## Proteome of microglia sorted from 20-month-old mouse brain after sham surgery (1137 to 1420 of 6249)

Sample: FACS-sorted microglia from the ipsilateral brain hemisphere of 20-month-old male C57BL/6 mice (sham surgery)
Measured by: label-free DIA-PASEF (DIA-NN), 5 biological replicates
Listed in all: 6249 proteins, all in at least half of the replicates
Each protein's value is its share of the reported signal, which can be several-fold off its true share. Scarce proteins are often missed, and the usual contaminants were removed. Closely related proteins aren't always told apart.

Nup214 (Nuclear pore complex protein Nup214): 0.015%; Ppp1r9b (Neurabin-2): 0.015%; Dync1i2 (Cytoplasmic dynein 1 intermediate chain 2): 0.015%; Eml5 (Echinoderm microtubule-associated protein-like 5): 0.015%; Inpp5d (Phosphatidylinositol 3,4,5-trisphosphate 5-phosphatase 1): 0.015%; Ptbp2 (Polypyrimidine tract-binding protein 2): 0.015%; Gars1 (Glycine--tRNA ligase): 0.015%; Ddx3x (ATP-dependent RNA helicase DDX3X): 0.015%; Paics (Bifunctional phosphoribosylaminoimidazole carboxylase/phosphoribosylaminoimidazole succinocarboxamide synthetase): 0.015%; Snrnp200 (U5 small nuclear ribonucleoprotein 200 kDa helicase): 0.015%; Rbm42 (RNA-binding protein 42): 0.015%; Nsf (Vesicle-fusing ATPase): 0.015%; Rbm17 (Splicing factor 45): 0.015%; Cd81 (CD81 antigen): 0.015%; Numb (Protein numb homolog): 0.015%; Coro1c (Coronin-1C): 0.015%; Tlk1 (Serine/threonine-protein kinase tousled-like 1): 0.015%; Hpcal1 (Hippocalcin-like protein 1): 0.015%; Aldh3a2 (Aldehyde dehydrogenase family 3 member A2): 0.015%; Mtcl2 (Microtubule cross-linking factor 2): 0.015%; Stx12 (Syntaxin-12): 0.015%.
Gfap (Glial fibrillary acidic protein): 0.015%; Cops8 (COP9 signalosome complex subunit 8): 0.015%; Tfe3 (Transcription factor E3): 0.015%; Ppih (Peptidyl-prolyl cis-trans isomerase H): 0.015%; Aco1 (Cytoplasmic aconitate hydratase): 0.015%; Etfdh (Electron transfer flavoprotein-ubiquinone oxidoreductase, mitochondrial): 0.015%; Rala (Ras-related protein Ral-A): 0.015%; Rab3il1 (Guanine nucleotide exchange factor for Rab-3A): 0.015%; Copz1 (Coatomer subunit zeta-1): 0.015%; Abi1 (Abl interactor 1): 0.015%; Rab8b (Ras-related protein Rab-8B): 0.015%; Tbca (Tubulin-specific chaperone A): 0.015%; Psme3 (Proteasome activator complex subunit 3): 0.015%; Slc6a11 (Sodium- and chloride-dependent GABA transporter 3): 0.015%; Ccar2 (Cell cycle and apoptosis regulator protein 2): 0.015%; Sparc (SPARC): 0.015%; Hsd17b12 (Very-long-chain 3-oxoacyl-CoA reductase): 0.015%; Reep5 (Receptor expression-enhancing protein 5): 0.015%; Polr2l (DNA-directed RNA polymerases I, II, and III subunit RPABC5): 0.015%; Cyth4 (Cytohesin-4): 0.015%; Cops4 (COP9 signalosome complex subunit 4): 0.015%.
Ndufb11 (NADH dehydrogenase [ubiquinone] 1 beta subcomplex subunit 11, mitochondrial): 0.015%; Myo1c (Unconventional myosin-Ic): 0.015%; Gaa (Lysosomal alpha-glucosidase): 0.015%; Dcxr (L-xylulose reductase): 0.015%; Trim47 (E3 ubiquitin-protein ligase TRIM47): 0.015%; Pcca (Propionyl-CoA carboxylase alpha chain, mitochondrial): 0.015%; Tsn (Translin): 0.015%; Mmab (Corrinoid adenosyltransferase MMAB): 0.015%; Tst (Thiosulfate sulfurtransferase): 0.015%; Kntc1 (Kinetochore-associated protein 1): 0.015%; Rpl5 (Large ribosomal subunit protein uL18): 0.015%; Ap1b1 (AP-1 complex subunit beta-1): 0.015%; Htra2 (Serine protease HTRA2, mitochondrial): 0.015%; Cdc5l (Cell division cycle 5-like protein): 0.015%; Lxn (Latexin): 0.015%; Dhx15 (ATP-dependent RNA helicase DHX15): 0.015%; Npc1 (NPC intracellular cholesterol transporter 1): 0.015%; Gng10 (Guanine nucleotide-binding protein G(I)/G(S)/G(O) subunit gamma-10): 0.015%; Hsbp1 (Heat shock factor-binding protein 1): 0.015%; Spcs2 (Signal peptidase complex subunit 2): 0.015%; Ostc (Oligosaccharyltransferase complex subunit OSTC): 0.015%.
Thoc1 (THO complex subunit 1): 0.015%; Rpl30 (Large ribosomal subunit protein eL30): 0.015%; Tecr (Very-long-chain enoyl-CoA reductase): 0.015%; Ncf4 (Neutrophil cytosol factor 4): 0.015%; Tomm70 (Mitochondrial import receptor subunit TOM70): 0.015%; Cct4 (T-complex protein 1 subunit delta): 0.015%; Hibadh (3-hydroxyisobutyrate dehydrogenase, mitochondrial): 0.015%; Idh3b (Isocitrate dehydrogenase [NAD] subunit, mitochondrial): 0.015%; Rnf2 (E3 ubiquitin-protein ligase RING2): 0.015%; Erp44 (Endoplasmic reticulum resident protein 44): 0.015%; Lgmn (Legumain): 0.015%; Cggbp1 (CGG triplet repeat-binding protein 1): 0.014%; Arglu1 (Arginine and glutamate-rich protein 1): 0.014%; Asl (Argininosuccinate lyase): 0.014%; Trir (Telomerase RNA component interacting RNase): 0.014%; Txnl4a (Thioredoxin-like protein 4A): 0.014%; Srsf10 (Serine/arginine-rich splicing factor 10): 0.014%; Ppp1r12a (Protein phosphatase 1 regulatory subunit 12A): 0.014%; Arl8b (ADP-ribosylation factor-like protein 8B): 0.014%; Sap18 (Histone deacetylase complex subunit SAP18): 0.014%; Nop56 (Nucleolar protein 56): 0.014%.
Wnk1 (Serine/threonine-protein kinase WNK1): 0.014%; Pag1 (Phosphoprotein associated with glycosphingolipid-enriched microdomains 1): 0.014%; Tsg101 (Tumor susceptibility gene 101 protein): 0.014%; Uqcrq (Cytochrome b-c1 complex subunit 8): 0.014%; Srp72 (Signal recognition particle subunit SRP72): 0.014%; Mcts1 (Malignant T-cell-amplified sequence 1): 0.014%; Gba1 (Lysosomal acid glucosylceramidase): 0.014%; Lamtor3 (Ragulator complex protein LAMTOR3): 0.014%; Gspt1 (Eukaryotic peptide chain release factor GTP-binding subunit ERF3A): 0.014%; Arhgap17 (Rho GTPase-activating protein 17): 0.014%; Dync1h1 (Cytoplasmic dynein 1 heavy chain 1): 0.014%; Ndufab1 (Acyl carrier protein, mitochondrial): 0.014%; Uso1 (General vesicular transport factor p115): 0.014%; Rps23 (Small ribosomal subunit protein uS12): 0.014%; Snrpd1 (Small nuclear ribonucleoprotein Sm D1): 0.014%; Galk2 (N-acetylgalactosamine kinase): 0.014%; Gnai3 (Guanine nucleotide-binding protein G(i) subunit alpha-3): 0.014%; Smpd1 (Sphingomyelin phosphodiesterase): 0.014%; Gstk1 (Glutathione S-transferase kappa 1): 0.014%; Snrpa (U1 small nuclear ribonucleoprotein A): 0.014%; Prrc1 (Protein PRRC1): 0.014%.
Ube2m (NEDD8-conjugating enzyme Ubc12): 0.014%; Hk1 (Hexokinase-1): 0.014%; Scaf11 (SR-related CTD-associated factor 11): 0.014%; Pycr2 (Pyrroline-5-carboxylate reductase 2): 0.014%; Prkcd (Protein kinase C delta type): 0.014%; Farsb (Phenylalanine--tRNA ligase beta subunit): 0.014%; Abca9 (ATP-binding cassette sub-family A member 9): 0.014%; Rac2 (Ras-related C3 botulinum toxin substrate 2): 0.014%; Tcerg1 (Transcription elongation regulator 1): 0.014%; Rpl8 (Large ribosomal subunit protein uL2): 0.014%; Trappc3 (Trafficking protein particle complex subunit 3): 0.014%; Tbcb (Tubulin-folding cofactor B): 0.014%; Lcp2 (Lymphocyte cytosolic protein 2): 0.014%; Mfge8 (Lactadherin): 0.014%; Manf (Mesencephalic astrocyte-derived neurotrophic factor): 0.014%; Nucks1 (Nuclear ubiquitous casein and cyclin-dependent kinase substrate 1): 0.014%; Lactb (Serine beta-lactamase-like protein LACTB, mitochondrial): 0.014%; Itga6 (Integrin alpha-6): 0.014%; Acad9 (Complex I assembly factor ACAD9, mitochondrial): 0.014%; Rpl23 (Large ribosomal subunit protein uL14): 0.014%; Gsn (Gelsolin): 0.014%.
Smarca5 (SWI/SNF-related matrix-associated actin-dependent regulator of chromatin subfamily A member 5): 0.014%; Ppp1r21 (Protein phosphatase 1 regulatory subunit 21): 0.014%; Was (Actin nucleation-promoting factor WAS): 0.014%; Grcc10 (Protein C10): 0.014%; Gmps (GMP synthase [glutamine-hydrolyzing]): 0.014%; Ykt6 (Synaptobrevin homolog YKT6): 0.014%; Rps6 (Small ribosomal subunit protein eS6): 0.014%; Golga2 (Golgin subfamily A member 2): 0.014%; Mrpl12 (Large ribosomal subunit protein bL12m): 0.014%; Son (Protein SON): 0.014%; Ssrp1 (FACT complex subunit SSRP1): 0.014%; Tbxas1 (Thromboxane-A synthase): 0.014%; Aldh5a1 (Succinate-semialdehyde dehydrogenase, mitochondrial): 0.014%; Arl1 (ADP-ribosylation factor-like protein 1): 0.014%; Swi5 (DNA repair protein SWI5 homolog): 0.014%; Bzw1 (eIF5-mimic protein 2): 0.014%; Snrpc (U1 small nuclear ribonucleoprotein C): 0.014%; Skap2 (Src kinase-associated phosphoprotein 2): 0.014%; Lsm8 (U6 snRNA-associated Sm-like protein LSm8): 0.013%; Tnpo1 (Transportin-1): 0.013%; Ccdc22 (Coiled-coil domain-containing protein 22): 0.013%.
Smarcb1 (SWI/SNF-related matrix-associated actin-dependent regulator of chromatin subfamily B member 1): 0.013%; Snrpb2 (U2 small nuclear ribonucleoprotein B''): 0.013%; Sart3 (Spliceosome associated factor 3, U4/U6 recycling protein): 0.013%; Rab4b (Ras-related protein Rab-4B): 0.013%; Cacybp (Calcyclin-binding protein): 0.013%; Ndufa7 (NADH dehydrogenase [ubiquinone] 1 alpha subcomplex subunit 7): 0.013%; Dnajb11 (DnaJ homolog subfamily B member 11): 0.013%; Dennd10 (DENN domain-containing protein 10): 0.013%; Crtc1 (CREB-regulated transcription coactivator 1): 0.013%; Wdr5 (WD repeat-containing protein 5): 0.013%; Lpcat3 (Lysophospholipid acyltransferase 5): 0.013%; Psmd6 (26S proteasome non-ATPase regulatory subunit 6): 0.013%; Ak3 (GTP:AMP phosphotransferase AK3, mitochondrial): 0.013%; Prkacb (cAMP-dependent protein kinase catalytic subunit beta): 0.013%; Ngp (Neutrophilic granule protein): 0.013%; Prpf6 (Pre-mRNA-processing factor 6): 0.013%; Rnps1 (RNA-binding protein with serine-rich domain 1): 0.013%; Pepd (Xaa-Pro dipeptidase): 0.013%; Supt16h (FACT complex subunit SPT16): 0.013%; Cbr3 (Carbonyl reductase [NADPH] 3): 0.013%; Pecr (Peroxisomal trans-2-enoyl-CoA reductase): 0.013%.
Gpd1 (Glycerol-3-phosphate dehydrogenase [NAD(+)], cytoplasmic): 0.013%; Edf1 (Endothelial differentiation-related factor 1): 0.013%; Eif2s1 (Eukaryotic translation initiation factor 2 subunit 1): 0.013%; Copb1 (Coatomer subunit beta): 0.013%; Cnpy4 (Protein canopy homolog 4): 0.013%; Erap1 (Endoplasmic reticulum aminopeptidase 1): 0.013%; Ndufa8 (NADH dehydrogenase [ubiquinone] 1 alpha subcomplex subunit 8): 0.013%; Rpl17 (Large ribosomal subunit protein uL22): 0.013%; Diablo (Diablo IAP-binding mitochondrial protein): 0.013%; Ppp5c (Serine/threonine-protein phosphatase 5): 0.013%; Acox3 (Peroxisomal acyl-coenzyme A oxidase 3): 0.013%; Tmco1 (Calcium load-activated calcium channel): 0.013%; Pcna (Proliferating cell nuclear antigen): 0.013%; Acyp1 (Acylphosphatase-1): 0.013%; Eml4 (Echinoderm microtubule-associated protein-like 4): 0.013%; Hpgd (15-hydroxyprostaglandin dehydrogenase [NAD(+)]): 0.013%; F11r (Junctional adhesion molecule A): 0.013%; Slc6a6 (Sodium- and chloride-dependent taurine transporter): 0.013%; Ndufa5 (NADH dehydrogenase [ubiquinone] 1 alpha subcomplex subunit 5): 0.013%; Psmc3 (26S proteasome regulatory subunit 6A): 0.013%; Ca2 (Carbonic anhydrase 2): 0.013%.
Mat2a (S-adenosylmethionine synthase isoform type-2): 0.013%; Fech (Ferrochelatase, mitochondrial): 0.013%; Steep1 (STING ER exit protein): 0.013%; Cops2 (COP9 signalosome complex subunit 2): 0.013%; Clns1a (Methylosome subunit pICln): 0.013%; Arl8a (ADP-ribosylation factor-like protein 8A): 0.013%; Ccdc47 (PAT complex subunit CCDC47): 0.013%; Ddah2 (Putative hydrolase DDAH2): 0.013%; Rab27a (Ras-related protein Rab-27A): 0.013%; Selplg (P-selectin glycoprotein ligand 1): 0.013%; Cct7 (T-complex protein 1 subunit eta): 0.013%; Ybx1 (Y-box-binding protein 1): 0.013%; Snap23 (Synaptosomal-associated protein 23): 0.013%; Ndufa12 (NADH dehydrogenase [ubiquinone] 1 alpha subcomplex subunit 12): 0.013%; Lgals3 (Galectin-3): 0.013%; Gabpa (GA-binding protein alpha chain): 0.013%; Dhdh (Trans-1,2-dihydrobenzene-1,2-diol dehydrogenase): 0.013%; Sart1 (U4/U6.U5 tri-snRNP-associated protein 1): 0.013%; Coro7 (Coronin-7): 0.013%; Txnrd2 (Thioredoxin reductase 2, mitochondrial): 0.013%; Dok1 (Docking protein 1): 0.013%.
Plxnb2 (Plexin-B2): 0.013%; Ubqln1 (Ubiquilin-1): 0.013%; Denr (Density-regulated protein): 0.013%; Gusb (Beta-glucuronidase): 0.013%; Cbln1 (Cerebellin-1): 0.013%; Cherp (Calcium homeostasis endoplasmic reticulum protein): 0.013%; Stt3a (Dolichyl-diphosphooligosaccharide--protein glycosyltransferase subunit STT3A): 0.013%; Lactb2 (Endoribonuclease LACTB2): 0.013%; Nr3c1 (Glucocorticoid receptor): 0.013%; Nagk (N-acetyl-D-glucosamine kinase): 0.013%; Irag2 (Inositol 1,4,5-triphosphate receptor associated 2): 0.013%; Apip (Methylthioribulose-1-phosphate dehydratase): 0.013%; Apmap (Adipocyte plasma membrane-associated protein): 0.013%; Gnaq (Guanine nucleotide-binding protein G(q) subunit alpha): 0.013%; Arf6 (ADP-ribosylation factor 6): 0.013%; Dars1 (Aspartate--tRNA ligase, cytoplasmic): 0.013%; Smarcal1 (SWI/SNF-related matrix-associated actin-dependent regulator of chromatin subfamily A-like protein 1): 0.013%; Acp2 (Lysosomal acid phosphatase): 0.013%; Tbc1d5 (TBC1 domain family member 5): 0.013%; Psmd12 (26S proteasome non-ATPase regulatory subunit 12): 0.013%; Uchl3 (Ubiquitin carboxyl-terminal hydrolase isozyme L3): 0.013%.
Eif3b (Eukaryotic translation initiation factor 3 subunit B): 0.013%; Aars1 (Alanine--tRNA ligase, cytoplasmic): 0.013%; Eif4e (Eukaryotic translation initiation factor 4E): 0.013%; Fkbp15 (FK506-binding protein 15): 0.013%; Ube2j1 (Ubiquitin-conjugating enzyme E2 J1): 0.013%; Fxr1 (RNA-binding protein FXR1): 0.013%; Pald1 (Paladin): 0.013%; Polr2h (DNA-directed RNA polymerases I, II, and III subunit RPABC3): 0.013%; Eea1 (Early endosome antigen 1): 0.013%; Nudc (Nuclear migration protein nudC): 0.012%; Acadvl (Very long-chain specific acyl-CoA dehydrogenase, mitochondrial): 0.012%; Slc25a12 (Electrogenic aspartate/glutamate antiporter SLC25A12, mitochondrial): 0.012%; Tpm4 (Tropomyosin alpha-4 chain): 0.012%; Commd6 (COMM domain-containing protein 6): 0.012%; Glg1 (Golgi apparatus protein 1): 0.012%; Dpp3 (Dipeptidyl peptidase 3): 0.012%; Edc4 (Enhancer of mRNA-decapping protein 4): 0.012%; Aldh4a1 (Delta-1-pyrroline-5-carboxylate dehydrogenase, mitochondrial): 0.012%; Xrn2 (5'-3' exoribonuclease 2): 0.012%; Ndufb9 (NADH dehydrogenase [ubiquinone] 1 beta subcomplex subunit 9): 0.012%; Sgta (Small glutamine-rich tetratricopeptide repeat-containing protein alpha): 0.012%.
Prrc2c (Protein PRRC2C): 0.012%; Ahsa1 (Activator of 90 kDa heat shock protein ATPase homolog 1): 0.012%; Timm8a1 (Mitochondrial import inner membrane translocase subunit Tim8 A): 0.012%; Smarca2 (SWI/SNF-related matrix-associated actin-dependent regulator of chromatin subfamily A member 2): 0.012%; Emd (Emerin): 0.012%; Ubap2l (Ubiquitin-associated protein 2-like): 0.012%; Rpl34 (Large ribosomal subunit protein eL34): 0.012%; Rps5 (Small ribosomal subunit protein uS7): 0.012%; Lyrm4 (LYR motif-containing protein 4): 0.012%; Dus3l (tRNA-dihydrouridine(47) synthase [NAD(P)(+)]-like): 0.012%; Srsf11 (Serine and arginine-rich splicing factor 11): 0.012%; Emc7 (Endoplasmic reticulum membrane protein complex subunit 7): 0.012%; Babam1 (BRISC and BRCA1-A complex member 1): 0.012%; Sfxn3 (Sideroflexin-3): 0.012%; Pou2f2 (POU domain, class 2, transcription factor 2): 0.012%; Eno3 (Beta-enolase): 0.012%; Septin10 (Septin-10): 0.012%; Fip1l1 (Pre-mRNA 3'-end-processing factor FIP1): 0.012%; Hck (Tyrosine-protein kinase HCK): 0.012%; Ptpn11 (Tyrosine-protein phosphatase non-receptor type 11): 0.012%; Tmed2 (Transmembrane emp24 domain-containing protein 2): 0.012%.
Atxn10 (Ataxin-10): 0.012%; Fyb1 (FYN-binding protein 1): 0.012%; U2surp (U2 snRNP-associated SURP motif-containing protein): 0.012%; Fxn (Frataxin, mitochondrial): 0.012%; Cpsf7 (Cleavage and polyadenylation specificity factor subunit 7): 0.012%; Exosc5 (Exosome complex component RRP46): 0.012%; Lima1 (LIM domain and actin-binding protein 1): 0.012%; Srp9 (Signal recognition particle 9 kDa protein): 0.012%; Fkbp5 (Peptidyl-prolyl cis-trans isomerase FKBP5): 0.012%; Naxd (ATP-dependent (S)-NAD(P)H-hydrate dehydratase): 0.012%; Cops3 (COP9 signalosome complex subunit 3): 0.012%.